**Rv3127 (Uncharacterized protein Rv3127) in Mycobacterium tuberculosis**

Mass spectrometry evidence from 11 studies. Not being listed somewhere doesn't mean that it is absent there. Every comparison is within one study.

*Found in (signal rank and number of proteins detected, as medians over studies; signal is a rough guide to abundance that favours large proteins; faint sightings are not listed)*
cultured cells; no. 94 of 2100 (10 studies, middle half 49 to 180)

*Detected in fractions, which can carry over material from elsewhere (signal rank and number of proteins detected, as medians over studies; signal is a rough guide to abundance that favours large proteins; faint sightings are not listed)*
cultured cells, culture medium; no. 110 of 780 (1 study)

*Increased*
DETA/NO (20 h) vs untreated, in Mycobacterium tuberculosis H37Rv cultured in Middlebrook 7H9 broth: 2× (n=3)

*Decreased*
corramycin (0.125x MIC, 5 d) vs DMSO, in Mycobacterium tuberculosis H37Ra cells grown in 7H9 medium with OADC: 4.3× (n=4)
acid stress pH 4.5 vs pH 6.5, in cell lysate of Mycobacterium tuberculosis clinical isolate S169 cultures: 24× (n=3)
acid stress pH 4.5 vs pH 6.5, in culture filtrate of Mycobacterium tuberculosis clinical isolate S169 cultures: quantified only in pH 6.5 (n=3)